**ATP synthase subunit b (atpF) in Streptomyces coelicolor [Q9K4D7]**

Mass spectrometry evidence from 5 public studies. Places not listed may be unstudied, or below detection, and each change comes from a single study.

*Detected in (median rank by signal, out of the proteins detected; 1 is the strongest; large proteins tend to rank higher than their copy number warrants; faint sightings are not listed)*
cultured cells  rank 80 of 1900 (4 studies, 52 to 240)

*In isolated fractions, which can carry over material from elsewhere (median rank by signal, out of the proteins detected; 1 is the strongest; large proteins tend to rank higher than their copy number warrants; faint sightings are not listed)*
cultured cells, 70S ribosome fraction  rank 86 of 390 (1 study)

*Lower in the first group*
Streptomyces coelicolor colonies grown on SFM agar; strain 8H1B vs wild type: 1.6-fold (n=3)
70S ribosome fractions from wild-type Streptomyces coelicolor A3(2) cells; tetracycline (0.25 µg/ml, 2 h) vs untreated, in wild type: 1.5-fold (n=4)